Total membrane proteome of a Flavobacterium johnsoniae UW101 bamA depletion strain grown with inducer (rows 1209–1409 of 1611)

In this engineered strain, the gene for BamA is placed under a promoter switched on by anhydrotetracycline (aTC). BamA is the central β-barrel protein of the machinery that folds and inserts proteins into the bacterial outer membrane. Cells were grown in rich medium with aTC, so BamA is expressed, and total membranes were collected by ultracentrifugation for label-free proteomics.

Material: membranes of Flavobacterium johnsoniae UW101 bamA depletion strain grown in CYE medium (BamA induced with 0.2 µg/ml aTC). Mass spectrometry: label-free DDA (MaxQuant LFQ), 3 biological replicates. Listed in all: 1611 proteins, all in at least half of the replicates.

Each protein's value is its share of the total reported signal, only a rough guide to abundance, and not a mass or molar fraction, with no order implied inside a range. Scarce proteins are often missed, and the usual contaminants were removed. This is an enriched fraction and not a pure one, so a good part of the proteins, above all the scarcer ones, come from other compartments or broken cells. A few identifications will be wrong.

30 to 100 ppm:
Symbol	Protein name
cutC	PF03932 family protein CutC
dapA	4-hydroxy-tetrahydrodipicolinate synthase
dut	Deoxyuridine 5'-triphosphate nucleotidohydrolase
Fjoh_0010	Short-chain dehydrogenase/reductase SDR
Fjoh_0014	methylmalonyl-CoA mutase
Fjoh_0020	Glyceraldehyde-3-phosphate dehydrogenase
Fjoh_0058	Squalene/phytoene synthase
Fjoh_0141	Branched chain amino acid: 2-keto-4-methylthiobutyrate aminotransferase
Fjoh_0150	TonB-dependent receptor, plug
Fjoh_0171	Glycosidase
Fjoh_0174	Hypothetical lipoprotein
Fjoh_0191	Heavy metal translocating P-type ATPase
Fjoh_0199	Thioredoxin reductase
Fjoh_0303	UDP-glycosyltransferase
Fjoh_0305	N-acetylneuraminate synthase
Fjoh_0363	CoA-binding domain-containing protein
Fjoh_0365	Uncharacterized protein containing a pentein-type domain-like protein
Fjoh_0415	Alpha-2-macroglobulin domain protein
Fjoh_0433	Sodium/hydrogen exchanger
Fjoh_0529	Carboxyl-terminal processing peptidase-3
Fjoh_0542	Phosphate-selective porin O and P
Fjoh_0546	Hypothetical lipoprotein
Fjoh_0619	Uncharacterized protein
Fjoh_0625	Hypothetical lipoprotein
Fjoh_0678	Hydroxymethylglutaryl-CoA synthase
Fjoh_0727	Patatin
Fjoh_0775	Candidate beta-glycosidase Glycoside hydrolase family 3
Fjoh_0798	Proprotein convertase, P
Fjoh_0830	Aldo/keto reductase
Fjoh_0954	DUF4836 family protein
Fjoh_0987	Thioesterase superfamily protein
Fjoh_0990	tryptophan--tRNA ligase
Fjoh_0996	Sporulation domain protein
Fjoh_0999	AAA ATPase
Fjoh_1022	Candidate beta-glycosidase Glycoside hydrolase family 8
Fjoh_1064	Nucleotidyl transferase
Fjoh_1079	Candidate beta-glycosyltransferase Glycosyltransferase family 2
Fjoh_1081	Beta-hydroxyacyl-(Acyl-carrier-protein) dehydratase, FabA/FabZ
Fjoh_1111	DUF4468 domain-containing protein
Fjoh_1117	NUDIX hydrolase
Fjoh_1166	Oxidoreductase domain protein
Fjoh_1185	Iron-sulfur cluster assembly accessory protein
Fjoh_1200	NAD-dependent epimerase/dehydratase
Fjoh_1211	Hypothetical lipoprotein
Fjoh_1212	RagB/SusD domain protein
Fjoh_1213	SusC-like TonB-dependent receptor
Fjoh_1302	Hypothetical lipoprotein
Fjoh_1349	DUF58 domain-containing protein
Fjoh_1354	Secretion protein HlyD family protein
Fjoh_1364	Saccharopine dehydrogenase (NADP(+), L-lysine-forming)
Fjoh_1400	Candidate alpha-glucosidase Glycoside hydrolase family 97
Fjoh_1454	Cell cycle protein
Fjoh_1472	BFN domain-containing protein
Fjoh_1503	sulfate adenylyltransferase
Fjoh_1504	Sulfite reductase (Ferredoxin)
Fjoh_1541	Heavy metal transport/detoxification protein
Fjoh_1547	Uncharacterized protein
Fjoh_1563	Candidate beta-glycosidase Glycoside hydrolase family 30
Fjoh_1567	beta-glucosidase
Fjoh_1589	Hypothetical lipoprotein
Fjoh_1606	Hypothetical lipoprotein
Fjoh_1643	Cytochrome P450
Fjoh_1666	Hypothetical lipoprotein
Fjoh_1691	Isoprenyl transferase
Fjoh_1714	DUF2797 domain-containing protein
Fjoh_1722	DUF1573 domain-containing protein
Fjoh_1744	Peptidase family U32
Fjoh_1812	Cell division protein FtsQ
Fjoh_1846	Tetratricopeptide repeat protein
Fjoh_1872	DUF4494 domain-containing protein
Fjoh_1893	Zoocin A peptidase family M23
Fjoh_1949	PpiC-type peptidyl-prolyl cis-trans isomerase
Fjoh_1970	histidine kinase
Fjoh_1972	Beta-barrel porin-2, OmpL-like. bbp2
Fjoh_1977	Two component, sigma54 specific, transcriptional regulator, Fis family
Fjoh_1983	Luciferase family protein
Fjoh_2008	SusC-like TonB-dependent receptor
Fjoh_2030	Two component transcriptional regulator, LytTR family
Fjoh_2043	SusC-like TonB-dependent receptor
Fjoh_2044	RagB/SusD domain protein
Fjoh_2085	Signal transduction histidine kinase
Fjoh_2121	Major facilitator superfamily MFS_1
Fjoh_2160	Glutamate synthase (NADH) small subunit
Fjoh_2204	YdhG-like domain-containing protein
Fjoh_2231	DUF4129 domain-containing protein
Fjoh_2281	Peptidase family M1 possible nickel uptake system protein
Fjoh_2353	Phosphoribosylformylglycinamidine cyclo-ligase
Fjoh_2390	2-nitropropane dioxygenase, NPD
Fjoh_2397	DUF3810 domain-containing protein
Fjoh_2401	CarboxypepD_reg-like domain-containing protein
Fjoh_2430	Periplasmic ligand-binding sensor protein
Fjoh_2483	Transcriptional regulator, HxlR family
Fjoh_2522	Candidate esterase Carbohydrate esterase family 4
Fjoh_2542	Coproporphyrinogen-III oxidase
Fjoh_2546	Propionyl-CoA carboxylase
Fjoh_2556	Oligopeptidase B
Fjoh_2560	Probable transcriptional regulatory protein Fjoh_2560
Fjoh_2573	Threonine synthase
Fjoh_2576	Histidine ammonia-lyase
Fjoh_2593	Candidate alpha-glycosidase Glycoside hydrolase family 13
Fjoh_2605	NUDIX hydrolase
Fjoh_2626	Peptidase family S33-like protein
Fjoh_2627	MscS Mechanosensitive ion channel
Fjoh_2718	DSBA oxidoreductase
Fjoh_2749	Putative auto-transporter adhesin head GIN domain-containing protein
Fjoh_2751	Anti-sigma factor
Fjoh_2761	Uncharacterized protein
Fjoh_2804	Peptidase family M14-like protein
Fjoh_2809	DNA primase
Fjoh_2861	Acetolactate synthase small subunit
Fjoh_2862	Acetolactate synthase
Fjoh_2894	SusC-like TonB-dependent receptor
Fjoh_2909	alanine dehydrogenase
Fjoh_2919	Type I restriction enzyme R protein N-terminal domain-containing protein
Fjoh_2944	Glutathione peroxidase
Fjoh_2953	3-deoxy-D-manno-octulosonate 8-phosphate phosphatase KdsC
Fjoh_2962	SSS sodium solute transporter superfamily
Fjoh_3008	AAA domain-containing protein
Fjoh_3013	DUF4007 domain-containing protein
Fjoh_3146	YobI-like P-loop NTPase domain-containing protein
Fjoh_3179	TonB-dependent receptor, plug
Fjoh_3195	NAD-dependent epimerase/dehydratase
Fjoh_3210	Peptidase M56, BlaR1
Fjoh_3211	Transcriptional repressor, CopY family
Fjoh_3307	Glucose sorbosone dehydrogenase
Fjoh_3320	TonB-dependent siderophore receptor
Fjoh_3334	Uncharacterized protein
Fjoh_3374	Predicted helix-turn-helix-domain containing protein, AraC type
Fjoh_3390	DUF6377 domain-containing protein
Fjoh_3403	Aspartate ammonia-lyase
Fjoh_3436	N-acetyltransferase domain-containing protein
Fjoh_3440	DUF3575 domain-containing protein
Fjoh_3448	3-hydroxybutyryl-CoA dehydrogenase
Fjoh_3535	ATP-binding protein
Fjoh_3573	DUF4393 domain-containing protein
Fjoh_3742	Short-chain dehydrogenase/reductase SDR
Fjoh_3908	Ni/Fe-hydrogenase, b-type cytochrome subunit
Fjoh_3912	Hydrogenase expression/formation protein HypD
Fjoh_3948	Hypothetical lipoprotein
Fjoh_3949	Transmembrane protein
Fjoh_3960	Secretion protein HlyD family protein
Fjoh_3964	Transcriptional regulator, TetR family
Fjoh_4001	Two component transcriptional regulator, LytTR family
Fjoh_4002	Signal transduction histidine kinase, LytS
Fjoh_4040	PepSY-associated TM helix domain protein
Fjoh_4043	PfkB domain protein
Fjoh_4056	L-aspartate oxidase
Fjoh_4073	DUF4272 domain-containing protein
Fjoh_4150	DUF1963 domain-containing protein
Fjoh_4178	Periplasmic ligand-binding sensor protein
Fjoh_4193	histidine kinase
Fjoh_4217	Transcriptional regulator, GntR family
Fjoh_4257	Transcriptional regulator, LacI family
Fjoh_4277	Uncharacterized protein
Fjoh_4279	Short-chain dehydrogenase/reductase SDR
Fjoh_4320	Transcriptional regulator, MarR family
Fjoh_4468	DUF3570 domain-containing protein
Fjoh_4477	Uncharacterized protein
Fjoh_4485	Outer membrane efflux protein
Fjoh_4507	Cl-channel, voltage-gated family protein
Fjoh_4550	ABC transporter related
Fjoh_4592	Translocation/assembly module TamB
Fjoh_4627	Oxygen sensor histidine kinase NreB
Fjoh_4683	TPM domain-containing protein
Fjoh_4713	Aldehyde dehydrogenase
Fjoh_4787	Saccharopine dehydrogenase
Fjoh_4802	Hypothetical lipoprotein
Fjoh_4820	DUF5009 domain-containing protein
Fjoh_4840	Candidate beta-glycosyltransferase Glycosyltransferase family 2
Fjoh_4869	Aldehyde dehydrogenase
Fjoh_4901	Transcriptional regulator, TetR family
Fjoh_4927	GAF domain-containing protein
Fjoh_4933	ABC transporter permease
Fjoh_4970	Two component transcriptional regulator, winged helix family
Fjoh_5017	Peroxidase
Fjoh_5028	Two component transcriptional regulator, LytTR family
Fjoh_5047	Two component, sigma54 specific, transcriptional regulator, Fis family
fpaP	Proline iminopeptidase
gcvT	Aminomethyltransferase
gldC	GldC
hisG	ATP phosphoribosyltransferase
map	Methionine aminopeptidase
miaB	tRNA-2-methylthio-N(6)-dimethylallyladenosine synthase
mnmE	tRNA modification GTPase MnmE
murC	UDP-N-acetylmuramate--L-alanine ligase
murF	UDP-N-acetylmuramoyl-tripeptide--D-alanyl-D-alanine ligase
nadD	Probable nicotinate-nucleotide adenylyltransferase
pcm	Protein-L-isoaspartate O-methyltransferase
pdxJ	Pyridoxine 5'-phosphate synthase
pfkA	ATP-dependent 6-phosphofructokinase
prfC	Peptide chain release factor 3
purD	Phosphoribosylamine--glycine ligase
purN	Phosphoribosylglycinamide formyltransferase
recG	ATP-dependent DNA helicase RecG
ribB	3,4-dihydroxy-2-butanone 4-phosphate synthase
rplX	Large ribosomal subunit protein uL24
rpsU	Small ribosomal subunit protein bS21
tdk	Thymidine kinase
trpA	Tryptophan synthase alpha chain
uppP	Undecaprenyl-diphosphatase
uvrB	UvrABC system protein B